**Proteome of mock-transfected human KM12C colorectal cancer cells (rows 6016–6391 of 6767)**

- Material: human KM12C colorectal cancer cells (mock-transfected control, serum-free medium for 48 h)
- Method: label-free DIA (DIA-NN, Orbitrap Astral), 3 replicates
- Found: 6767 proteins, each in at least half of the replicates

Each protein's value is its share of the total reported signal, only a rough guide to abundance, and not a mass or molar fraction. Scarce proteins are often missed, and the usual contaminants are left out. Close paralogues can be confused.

Segment polarity protein dishevelled homolog DVL-1 (DVL1/DVL1P1): 5.7 ppm; Neutrophil gelatinase-associated lipocalin (LCN2): 5.7 ppm; Allograft inflammatory factor 1-like (AIF1L): 5.7 ppm; Methanethiol oxidase (SELENBP1): 5.7 ppm; Solute carrier family 25 member 16 (SLC25A16): 5.7 ppm; BTB/POZ domain-containing protein 1 (BTBD1): 5.7 ppm; Protein arginine N-methyltransferase 9 (PRMT9): 5.7 ppm; Laminin subunit gamma-2 (LAMC2): 5.7 ppm.
Metalloreductase STEAP2 (STEAP2): 5.7 ppm; Roundabout homolog 1 (ROBO1): 5.7 ppm; Ras-responsive element-binding protein 1 (RREB1): 5.7 ppm; Alpha/beta hydrolase domain-containing protein 17B (ABHD17B): 5.7 ppm; PHD finger protein 19 (PHF19): 5.7 ppm; Importin-13 (IPO13): 5.7 ppm; AF4/FMR2 family member 1 (AFF1): 5.7 ppm; Interleukin-1 receptor-associated kinase 4 (IRAK4): 5.7 ppm.
DIS3-like exonuclease 1 (DIS3L): 5.7 ppm; S-adenosylmethionine synthase isoform type-1 (MAT1A): 5.6 ppm; Calcium-binding and coiled-coil domain-containing protein 1 (CALCOCO1): 5.6 ppm; EH domain-containing protein 2 (EHD2): 5.6 ppm; E3 ubiquitin-protein ligase Praja-2 (PJA2): 5.6 ppm; Eukaryotic translation initiation factor 2-alpha kinase 1 (EIF2AK1): 5.6 ppm; Transcription factor 20 (TCF20): 5.6 ppm; Neuroepithelial cell-transforming gene 1 protein (NET1): 5.6 ppm.
Vacuolar protein sorting-associated protein 37A (VPS37A): 5.6 ppm; DNA excision repair protein ERCC-8 (ERCC8): 5.6 ppm; Calsyntenin-1 (CLSTN1): 5.6 ppm; Sorting nexin-14 (SNX14): 5.6 ppm; Claudin-7 (CLDN7): 5.6 ppm; Myotubularin-related protein 10 (MTMR10): 5.6 ppm; Ribosomal protein S6 kinase alpha-5 (RPS6KA5): 5.6 ppm; Interleukin-6 receptor subunit beta (IL6ST): 5.6 ppm.
Nucleoporin NUP42 (NUP42): 5.6 ppm; Aldehyde dehydrogenase family 3 member B1 (ALDH3B1): 5.6 ppm; Androglobin (ADGB): 5.6 ppm; Ethanolamine kinase 1 (ETNK1): 5.6 ppm; Transmembrane protein 168 (TMEM168): 5.6 ppm; Centrosomal protein of 95 kDa (CEP95): 5.6 ppm; Kelch-like protein 11 (KLHL11): 5.6 ppm; DNA replication complex GINS protein SLD5 (GINS4): 5.6 ppm.
Endoribonuclease ZC3H12A (ZC3H12A): 5.6 ppm; Mis18-binding protein 1 (MIS18BP1): 5.6 ppm; Thrombospondin-1 (THBS1): 5.6 ppm; Zinc finger protein 592 (ZNF592): 5.5 ppm; Centrin-2 (CETN2): 5.5 ppm; Bridge-like lipid transfer protein family member 2 (BLTP2): 5.5 ppm; Sodium/hydrogen exchanger 6 (SLC9A6): 5.5 ppm; Protein LZIC (LZIC): 5.5 ppm.
KAT8 regulatory NSL complex subunit 1 (KANSL1): 5.5 ppm; Caspase recruitment domain-containing protein 11 (CARD11): 5.5 ppm; DNA repair protein XRCC3 (XRCC3): 5.5 ppm; Proline-rich protein 5 (PRR5): 5.5 ppm; Desmoglein-3 (DSG3): 5.5 ppm; Centromere protein C (CENPC): 5.5 ppm; RAB6-interacting golgin (GORAB): 5.5 ppm; ICOS ligand (ICOSLG): 5.5 ppm.
Protein FAM83F (FAM83F): 5.5 ppm; Codanin-1 (CDAN1): 5.5 ppm; Krueppel-like factor 13 (KLF13): 5.5 ppm; Protein lin-9 homolog (LIN9): 5.5 ppm; Dol-P-Glc:Glc(2)Man(9)GlcNAc(2)-PP-Dol alpha-1,2-glucosyltransferase (ALG10): 5.5 ppm; Inactive phospholipase C-like protein 2 (PLCL2): 5.5 ppm; Nuclear distribution protein nudE-like 1 (NDEL1): 5.5 ppm; Dedicator of cytokinesis protein 4 (DOCK4): 5.5 ppm.
General transcription factor IIH subunit 4 (GTF2H4): 5.5 ppm; C-myc promoter-binding protein (DENND4A): 5.5 ppm; Tripartite motif-containing protein 44 (TRIM44): 5.4 ppm; Antiviral innate immune response effector IFIT1 (IFIT1): 5.4 ppm; Pleckstrin homology domain-containing family H member 3 (PLEKHH3): 5.4 ppm; One cut domain family member 3 (ONECUT3/ONECUT2): 5.4 ppm; Uncharacterized protein C2orf72 (C2orf72): 5.4 ppm; Cyclin-dependent kinase 11A (CDK11A): 5.4 ppm.
Carbohydrate sulfotransferase 14 (CHST14): 5.4 ppm; Golgi SNAP receptor complex member 2 (GOSR2): 5.4 ppm; Inositol hexakisphosphate kinase 1 (IP6K1): 5.4 ppm; Mediator of RNA polymerase II transcription subunit 22 (MED22): 5.4 ppm; Protein downstream neighbor of Son (DONSON): 5.4 ppm; E3 ubiquitin-protein ligase UBR3 (UBR3): 5.4 ppm; Transmembrane protein 200A (TMEM200A): 5.4 ppm; CST complex subunit STN1 (STN1): 5.4 ppm.
Rho GTPase-activating protein 11A (ARHGAP11A): 5.4 ppm; TOX high mobility group box family member 4 (TOX4): 5.4 ppm; Protein O-glucosyltransferase 2 (POGLUT2): 5.4 ppm; Ceramide synthase 2 (CERS2): 5.4 ppm; Centrosomal protein of 78 kDa (CEP78): 5.4 ppm; Enhancer of filamentation 1 (NEDD9): 5.4 ppm; Glucosaminyl-phosphatidylinositol-acyltransferase PIGW (PIGW): 5.4 ppm; Zinc finger protein 330 (ZNF330): 5.3 ppm.
Sorting nexin-33 (SNX33): 5.3 ppm; Ephrin type-B receptor 3 (EPHB3): 5.3 ppm; E3 ubiquitin-protein ligase MSL2 (MSL2): 5.3 ppm; UV-stimulated scaffold protein A (UVSSA): 5.3 ppm; Zinc finger protein 609 (ZNF609): 5.3 ppm; Rho guanine nucleotide exchange factor 38 (ARHGEF38): 5.3 ppm; UV radiation resistance-associated gene protein (UVRAG): 5.3 ppm; CXXC-type zinc finger protein 1 (CXXC1): 5.3 ppm.
Zinc finger protein 644 (ZNF644): 5.3 ppm; Myelin protein zero-like protein 2 (MPZL2): 5.3 ppm; Phospholipid transfer protein C2CD2L (C2CD2L): 5.3 ppm; Homeobox protein TGIF1 (TGIF1): 5.3 ppm; E3 ubiquitin-protein ligase TRAF7 (TRAF7): 5.3 ppm; Fructose-2,6-bisphosphatase TIGAR (TIGAR): 5.3 ppm; Threonine aspartase 1 (TASP1): 5.3 ppm; Scm-like with four MBT domains protein 1 (SFMBT1): 5.3 ppm.
Zinc finger and BTB domain-containing protein 21 (ZBTB21): 5.3 ppm; WD repeat-containing protein 89 (WDR89): 5.3 ppm; EKC/KEOPS complex subunit LAGE3 (LAGE3): 5.3 ppm; cGMP-inhibited 3',5'-cyclic phosphodiesterase 3B (PDE3B): 5.3 ppm; Major facilitator superfamily domain-containing protein 6 (MFSD6): 5.3 ppm; Protein-associating with the carboxyl-terminal domain of ezrin (SCYL3): 5.3 ppm; Cilia- and flagella-associated protein 410 (CFAP410): 5.3 ppm; Mediator of DNA damage checkpoint protein 1 (MDC1): 5.3 ppm.
Muscleblind-like protein 2 (MBNL2): 5.3 ppm; Immunoglobulin superfamily member 3 (IGSF3): 5.3 ppm; BCL-6 corepressor (BCOR): 5.2 ppm; Histone-lysine N-methyltransferase SETMAR (SETMAR): 5.2 ppm; CD320 antigen (CD320): 5.2 ppm; Fizzy-related protein homolog (FZR1): 5.2 ppm; TOM1-like protein 2 (TOM1L2): 5.2 ppm; Suppressor APC domain-containing protein 2 (SAPCD2): 5.2 ppm.
E3 ubiquitin-protein ligase MARCHF6 (MARCHF6): 5.2 ppm; Transport and Golgi organization protein 6 homolog (TANGO6): 5.2 ppm; ATPase family AAA domain-containing protein 5 (ATAD5): 5.2 ppm; Centriolin (CNTRL): 5.2 ppm; BTB/POZ domain-containing protein KCTD18 (KCTD18): 5.2 ppm; Periostin (POSTN): 5.2 ppm; Regulatory factor X-associated protein (RFXAP): 5.2 ppm; Sorting nexin-11 (SNX11): 5.2 ppm.
Furin (FURIN): 5.2 ppm; MAP3K12-binding inhibitory protein 1 (MBIP): 5.2 ppm; Mitoferrin-2 (SLC25A28): 5.2 ppm; DNA-(apurinic or apyrimidinic site) endonuclease 2 (APEX2): 5.2 ppm; Metal-response element-binding transcription factor 2 (MTF2): 5.2 ppm; Transcription initiation factor TFIID subunit 8 (TAF8): 5.1 ppm; Transcriptional regulator Kaiso (ZBTB33): 5.1 ppm; Protection of telomeres protein 1 (POT1): 5.1 ppm.
Ribonuclease H1 (RNASEH1): 5.1 ppm; Flap endonuclease GEN homolog 1 (GEN1): 5.1 ppm; Bromodomain and PHD finger-containing protein 3 (BRPF3): 5.1 ppm; NAD-dependent protein deacylase sirtuin-6 (SIRT6): 5.1 ppm; Ubiquitin carboxyl-terminal hydrolase BAP1 (BAP1): 5.1 ppm; PAXIP1-associated glutamate-rich protein 1 (PAGR1): 5.1 ppm; Breast cancer metastasis-suppressor 1 (BRMS1): 5.1 ppm; Sphingomyelin synthase-related protein 1 (SAMD8): 5.1 ppm.
TAF5-like RNA polymerase II p300/CBP-associated factor-associated factor 65 kDa subunit 5L (TAF5L): 5.1 ppm; HAUS augmin-like complex subunit 1 (HAUS1): 5.1 ppm; Leucine-zipper-like transcriptional regulator 1 (LZTR1): 5.1 ppm; Cytochrome c oxidase subunit 6A1, mitochondrial (COX6A1): 5.1 ppm; Calcineurin B homologous protein 1 (CHP1): 5.1 ppm; Probable JmjC domain-containing histone demethylation protein 2C (JMJD1C): 5.1 ppm; Lysosomal cholesterol signaling protein (GPR155): 5.1 ppm; BTB/POZ domain-containing protein 9 (BTBD9): 5.1 ppm.
Proteasome maturation protein (POMP): 5.1 ppm; Regulator of microtubule dynamics protein 2 (RMDN2): 5.1 ppm; Metalloprotease TIKI1 (TRABD2A): 5.1 ppm; SEC14-like protein 1 (SEC14L1): 5 ppm; Arginine-glutamic acid dipeptide repeats protein (RERE): 5 ppm; Cyclic AMP-dependent transcription factor ATF-7 (ATF7): 5 ppm; Transcription initiation factor TFIID subunit 9B (TAF9B): 5 ppm; YY1-associated factor 2 (YAF2): 5 ppm.
Histone-lysine N-methyltransferase 2B (KMT2B): 5 ppm; Protein bicaudal D homolog 1 (BICD1): 5 ppm; Solute carrier family 12 member 4 (SLC12A4): 5 ppm; RING finger and SPRY domain-containing protein 1 (RSPRY1): 5 ppm; Fatty acyl-CoA reductase 2 (FAR2): 5 ppm; Protein DENND6A (DENND6A): 5 ppm; Putative monooxygenase p33MONOX (KIAA1191): 5 ppm; B-cell CLL/lymphoma 9-like protein (BCL9L): 5 ppm.
Magnesium-dependent phosphatase 1 (MDP1): 5 ppm; Pleckstrin homology domain-containing family G member 3 (PLEKHG3): 5 ppm; LisH domain-containing protein ARMC9 (ARMC9): 5 ppm; Non-homologous end-joining factor 1 (NHEJ1): 5 ppm; Mitotic deacetylase-associated SANT domain protein (MIDEAS): 5 ppm; Serine/threonine-protein kinase 3 (STK3): 5 ppm; Glypican-1 (GPC1): 4.9 ppm; Inositol 1,4,5-trisphosphate-gated calcium channel ITPR2 (ITPR2): 4.9 ppm.
Vacuolar ATPase assembly integral membrane protein VMA21 (VMA21): 4.9 ppm; Caspase recruitment domain-containing protein 10 (CARD10): 4.9 ppm; ORC ubiquitin ligase 1 (OBI1): 4.9 ppm; Disabled homolog 2 (DAB2): 4.9 ppm; DEP domain-containing mTOR-interacting protein (DEPTOR): 4.9 ppm; Adhesion G-protein coupled receptor G6 (ADGRG6): 4.9 ppm; [F-actin]-monooxygenase MICAL1 (MICAL1): 4.9 ppm; Fructose-1,6-bisphosphatase 1 (FBP1): 4.9 ppm.
AN1-type zinc finger protein 5 (ZFAND5): 4.9 ppm; Protein FAM185A (FAM185A): 4.9 ppm; Bromodomain-containing protein 9 (BRD9): 4.9 ppm; Peptidyl-glycine alpha-amidating monooxygenase (PAM): 4.9 ppm; N-acylethanolamine-hydrolyzing acid amidase (NAAA): 4.9 ppm; Eukaryotic translation initiation factor 2-alpha kinase 3 (EIF2AK3): 4.9 ppm; BEN domain-containing protein 3 (BEND3): 4.9 ppm; Exonuclease 1 (EXO1): 4.8 ppm.
DDB1- and CUL4-associated factor 16 (DCAF16): 4.8 ppm; Mitochondrial fission regulator 2 (MTFR2): 4.8 ppm; AP-5 complex subunit zeta-1 (AP5Z1): 4.8 ppm; GPI ethanolamine phosphate transferase 1 (PIGN): 4.8 ppm; Serine protease 23 (PRSS23): 4.8 ppm; Nucleotide triphosphate diphosphatase NUDT15 (NUDT15): 4.8 ppm; NAD-capped RNA hydrolase NUDT12 (NUDT12): 4.8 ppm; Abnormal spindle-like microcephaly-associated protein (ASPM): 4.8 ppm.
Radical S-adenosyl methionine domain-containing protein 1, mitochondrial (RSAD1): 4.8 ppm; E3 ubiquitin-protein ligase TTC3 (TTC3): 4.8 ppm; Kinetochore protein Spc25 (SPC25): 4.8 ppm; Chloride channel protein 2 (CLCN2): 4.8 ppm; Protein fem-1 homolog B (FEM1B): 4.8 ppm; DmX-like protein 2 (DMXL2): 4.7 ppm; Biotinidase (BTD): 4.7 ppm; Nuclear receptor coactivator 3 (NCOA3): 4.7 ppm.
Vam6/Vps39-like protein (VPS39): 4.7 ppm; Protein NPAT (NPAT): 4.7 ppm; AP-5 complex subunit sigma-1 (AP5S1): 4.7 ppm; Inositol-trisphosphate 3-kinase A (ITPKA): 4.7 ppm; Essential MCU regulator, mitochondrial (SMDT1): 4.7 ppm; Transcription elongation factor SPT4 (SUPT4H1): 4.7 ppm; PX domain-containing protein kinase-like protein (PXK): 4.7 ppm; CDK5 and ABL1 enzyme substrate 1 (CABLES1): 4.7 ppm.
Protein S100-A13 (S100A13): 4.7 ppm; Mitogen-activated protein kinase kinase kinase 7 (MAP3K7): 4.7 ppm; Probable D-lactate dehydrogenase, mitochondrial (LDHD): 4.7 ppm; Rhomboid-related protein 4 (RHBDD1): 4.7 ppm; TRAF-type zinc finger domain-containing protein 1 (TRAFD1): 4.7 ppm; Transcriptional enhancer factor TEF-1 (TEAD1): 4.7 ppm; Protein FAM135A (FAM135A): 4.7 ppm; Intermembrane lipid transfer protein VPS13B (VPS13B): 4.7 ppm.
Pumilio homolog 2 (PUM2): 4.7 ppm; BLOC-2 complex member HPS5 (HPS5): 4.7 ppm; Cilia- and flagella-associated protein 97 (CFAP97): 4.7 ppm; Bcl-2-like protein 2 (BCL2L2): 4.6 ppm; DENN domain-containing protein 11 (DENND11): 4.6 ppm; Proton-transporting V-type ATPase complex assembly regulator TMEM9 (TMEM9): 4.6 ppm; BLOC-2 complex member HPS3 (HPS3): 4.6 ppm; Intraflagellar transport protein 88 homolog (IFT88): 4.6 ppm.
Mediator of RNA polymerase II transcription subunit 8 (MED8): 4.6 ppm; E3 ubiquitin-protein ligase CBL-B (CBLB): 4.6 ppm; Histone acetyltransferase KAT7 (KAT7): 4.6 ppm; Tyrosine-protein kinase Tec (TEC): 4.6 ppm; Leucine zipper putative tumor suppressor 2 (LZTS2): 4.6 ppm; Polyamine-transporting ATPase 13A2 (ATP13A2): 4.6 ppm; Tetratricopeptide repeat protein 12 (TTC12): 4.6 ppm; Putative Polycomb group protein ASXL2 (ASXL2): 4.6 ppm.
Mitogen-activated protein kinase kinase kinase 3 (MAP3K3): 4.6 ppm; Cyanocobalamin reductase / alkylcobalamin dealkylase (MMACHC): 4.6 ppm; Hematopoietic SH2 domain-containing protein (HSH2D): 4.6 ppm; PRELI domain containing protein 3B (PRELID3B): 4.6 ppm; Zinc finger protein 48 (ZNF48): 4.6 ppm; Death-associated protein 1 (DAP): 4.6 ppm; Ral GTPase-activating protein subunit alpha-1 (RALGAPA1): 4.6 ppm; Telomerase Cajal body protein 1 (WRAP53): 4.6 ppm.
Fanconi anemia group G protein (FANCG): 4.6 ppm; Caspase-2 (CASP2): 4.5 ppm; PRKR-interacting protein 1 (PRKRIP1): 4.5 ppm; Formin-1 (FMN1): 4.5 ppm; Transcription regulator protein BACH1 (BACH1): 4.5 ppm; ETS translocation variant 3 (ETV3): 4.5 ppm; Zinc finger CCCH domain-containing protein 3 (ZC3H3): 4.5 ppm; Beta-1,4-glucuronyltransferase 1 (B4GAT1): 4.5 ppm.
Insulin-induced gene 2 protein (INSIG2): 4.5 ppm; Ubiquilin-2 (UBQLN2): 4.5 ppm; Protrudin (ZFYVE27): 4.5 ppm; 1-phosphatidylinositol 3-phosphate 5-kinase (PIKFYVE): 4.5 ppm; Ras association domain-containing protein 1 (RASSF1): 4.5 ppm; E3 ubiquitin-protein ligase MIB2 (MIB2): 4.5 ppm; Carbohydrate deacetylase (YDJC): 4.5 ppm; Afadin- and alpha-actinin-binding protein (SSX2IP): 4.5 ppm.
UDP-glucuronic acid decarboxylase 1 (UXS1): 4.5 ppm; Sodium channel modifier 1 (SCNM1): 4.5 ppm; Zinc-alpha-2-glycoprotein (AZGP1): 4.5 ppm; Pro-cathepsin H (CTSH): 4.5 ppm; Histone-lysine N-methyltransferase 2C (KMT2C): 4.4 ppm; Cell death regulator Aven (AVEN): 4.4 ppm; Tyrosine-protein kinase JAK2 (JAK2): 4.4 ppm; Membrane-bound glycerophospholipid O-acyltransferase 2 (MBOAT2): 4.4 ppm.
GTP cyclohydrolase 1 feedback regulatory protein (GCHFR): 4.4 ppm; Brain mitochondrial carrier protein 1 (SLC25A14): 4.4 ppm; Unconventional myosin-IXa (MYO9A): 4.4 ppm; Centrosome and spindle pole-associated protein 1 (CSPP1): 4.4 ppm; Protein lin-54 homolog (LIN54): 4.4 ppm; Histone-lysine N-methyltransferase, H3 lysine-79 specific (DOT1L): 4.4 ppm; Methyltransferase-like 26 (METTL26): 4.4 ppm; Anoctamin-8 (ANO8): 4.4 ppm.
Lysine-specific histone demethylase 2 (KDM1B): 4.4 ppm; Transient receptor potential cation channel subfamily M member 4 (TRPM4): 4.4 ppm; Protein BANP (BANP): 4.4 ppm; Nucleic acid dioxygenase ALKBH1 (ALKBH1): 4.4 ppm; Centromere protein P (CENPP): 4.4 ppm; GTP-binding protein 2 (GTPBP2): 4.4 ppm; Sentrin-specific protease 2 (SENP2): 4.3 ppm; Protein SCAI (SCAI): 4.3 ppm.
Zinc finger protein 486 (ZNF486): 4.3 ppm; CUE domain-containing protein 1 (CUEDC1): 4.3 ppm; R3H domain-containing protein 1 (R3HDM1): 4.3 ppm; Interferon-induced transmembrane protein 3 (IFITM3): 4.3 ppm; Armadillo repeat-containing protein 5 (ARMC5): 4.3 ppm; Plasmanylethanolamine desaturase 1 (PEDS1): 4.3 ppm; Ligand-dependent corepressor (LCOR): 4.3 ppm; Vitamin D3 receptor (VDR): 4.3 ppm.
Protein jagged-1 (JAG1): 4.3 ppm; Acid sphingomyelinase-like phosphodiesterase 3b (SMPDL3B): 4.3 ppm; Methylmalonic aciduria type A protein, mitochondrial (MMAA): 4.3 ppm; Guanine nucleotide exchange factor for Rab-3A (RAB3IL1): 4.3 ppm; Ephrin type-B receptor 2 (EPHB2): 4.3 ppm; F-box DNA helicase 1 (FBH1): 4.3 ppm; TGF-beta receptor type-1 (TGFBR1): 4.3 ppm; Autophagy-related protein 13 (ATG13): 4.2 ppm.
Protein RUFY3 (RUFY3): 4.2 ppm; Zinc finger CCHC domain-containing protein 7 (ZCCHC7): 4.2 ppm; Cerebral cavernous malformations 2 protein (CCM2): 4.2 ppm; Phosphatidate phosphatase LPIN3 (LPIN3): 4.2 ppm; Methyl-CpG-binding protein 2 (MECP2): 4.2 ppm; ATP-dependent RNA helicase DDX19B (DDX19B): 4.2 ppm; tRNA (cytosine(34)-C(5))-methyltransferase, mitochondrial (NSUN3): 4.2 ppm; U6 snRNA-associated Sm-like protein LSm1 (LSM1): 4.2 ppm.
Ephexin-1 (NGEF): 4.2 ppm; UBX domain-containing protein 4 (UBXN4): 4.2 ppm; Sterol O-acyltransferase 1 (SOAT1): 4.2 ppm; Forkhead box protein O1 (FOXO1): 4.1 ppm; Transcription factor SPT20 homolog (SUPT20H): 4.1 ppm; T-cell immunomodulatory protein (ITFG1): 4.1 ppm; Molybdopterin synthase catalytic subunit (MOCS2): 4.1 ppm; Maestro heat-like repeat-containing protein family member 1 (MROH1): 4.1 ppm.
Endoplasmic reticulum protein SC65 (P3H4): 4.1 ppm; Tyrosine-protein kinase Fyn (FYN): 4.1 ppm; SAC3 domain-containing protein 1 (SAC3D1): 4.1 ppm; TRAF family member-associated NF-kappa-B activator (TANK): 4.1 ppm; Transcriptional adapter 1 (TADA1): 4.1 ppm; Zinc finger BED domain-containing protein 5 (ZBED5): 4.1 ppm; NEDD4-binding protein 2 (N4BP2): 4.1 ppm; Podocalyxin-like protein 2 (PODXL2): 4.1 ppm.
ATP-binding cassette sub-family D member 1 (ABCD1): 4.1 ppm; Male-specific lethal 1 homolog (MSL1): 4.1 ppm; Cyclin-T2 (CCNT2): 4.1 ppm; DNA polymerase kappa (POLK): 4.1 ppm; Syntabulin (SYBU): 4.1 ppm; Guanine nucleotide exchange factor C9orf72 (C9orf72): 4.1 ppm; Butyrophilin subfamily 2 member A1 (BTN2A1): 4.1 ppm; NMDA receptor synaptonuclear signaling and neuronal migration factor (NSMF): 4.1 ppm.
Ubiquitin-conjugating enzyme E2 J2 (UBE2J2): 4 ppm; Glutamine synthetase (GLUL): 4 ppm; Complexin-1 (CPLX1): 4 ppm; ARL14 effector protein (ARL14EP): 4 ppm; Chondroitin sulfate synthase 2 (CHPF): 4 ppm; Alpha/beta-tubulin-N-acetyltransferase 9 (NAT9): 4 ppm; Zinc finger and BTB domain-containing protein 44 (ZBTB44): 4 ppm; Transcriptional-regulating factor 1 (TRERF1): 4 ppm.
Proline-rich protein 14 (PRR14): 4 ppm; Zinc finger protein 1 homolog (ZFP1): 4 ppm; F-box/LRR-repeat protein 8 (FBXL8): 4 ppm; Pleckstrin homology domain-containing family F member 1 (PLEKHF1): 4 ppm; Fanconi anemia group B protein (FANCB): 4 ppm; Cotranscriptional regulator ARB2A (ARB2A): 4 ppm; Iron-sulfur cluster transfer protein NUBPL (NUBPL): 4 ppm; Treslin (TICRR): 4 ppm.
Alpha-(1,3)-fucosyltransferase 4 (FUT4): 4 ppm; Uncharacterized protein FLJ45252 (Q6ZSR9): 4 ppm; Roquin-1 (RC3H1): 4 ppm; Tetratricopeptide repeat protein 39B (TTC39B): 4 ppm; Heparan-sulfate 6-O-sulfotransferase 2 (HS6ST2): 4 ppm; Leucine-rich repeat-containing protein 45 (LRRC45): 4 ppm; RNA-binding protein MEX3D (MEX3D): 4 ppm; Ankyrin repeat domain-containing protein 46 (ANKRD46): 4 ppm.
Adenomatous polyposis coli protein (APC): 3.9 ppm; Serine/threonine-protein kinase LMTK2 (LMTK2): 3.9 ppm; E3 ubiquitin-protein ligase NRDP1 (RNF41): 3.9 ppm; Angiogenic factor with G patch and FHA domains 1 (AGGF1): 3.9 ppm; Casein kinase I isoform epsilon (CSNK1E): 3.9 ppm; Transmembrane protein 131-like (TMEM131L): 3.9 ppm; Solute carrier family 25 member 36 (SLC25A36): 3.9 ppm; WD repeat-containing protein 35 (WDR35): 3.9 ppm.
Excitatory amino acid transporter 3 (SLC1A1): 3.9 ppm; Swi5-dependent recombination DNA repair protein 1 homolog (SFR1): 3.9 ppm; HEAT repeat-containing protein 6 (HEATR6): 3.9 ppm; WD repeat domain phosphoinositide-interacting protein 1 (WIPI1): 3.9 ppm; Kinesin-like protein KIF13A (KIF13A): 3.9 ppm; Kynurenine/alpha-aminoadipate aminotransferase, mitochondrial (AADAT): 3.9 ppm; Phosphatidylinositol N-acetylglucosaminyltransferase subunit H (PIGH): 3.8 ppm; LIM domain-containing protein 1 (LIMD1): 3.8 ppm.